# Equus caballus Coagulation factor IX (F9)

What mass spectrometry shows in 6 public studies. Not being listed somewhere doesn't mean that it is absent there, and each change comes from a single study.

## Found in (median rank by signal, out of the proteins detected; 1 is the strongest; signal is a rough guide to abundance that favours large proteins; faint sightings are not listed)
synovial fluid | no. 290 of 670 (1 study)
left ventricle | no. 910 of 3600 (2 studies, 900 to 920)
right ventricle | no. 1000 of 4600 (1 study)
left atrium | no. 890 of 3100 (3 studies, 830 to 1000)
right atrium | no. 1200 of 3900 (2 studies, 1000 to 1400)
deep digital flexor tendon | no. 1500 of 3900 (1 study)
superficial digital flexor tendon | no. 1900 of 4600 (1 study)

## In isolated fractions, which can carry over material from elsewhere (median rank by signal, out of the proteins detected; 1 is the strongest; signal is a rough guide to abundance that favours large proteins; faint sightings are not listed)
blood plasma, depleted of abundant proteins | no. 130 of 930 (1 study)

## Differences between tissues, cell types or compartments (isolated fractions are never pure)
Equus caballus; deep digital flexor tendon vs common digital extensor tendon: 3x higher (n=19)
Equus caballus; superficial digital flexor tendon vs common digital extensor tendon: 2.3x higher (n=19)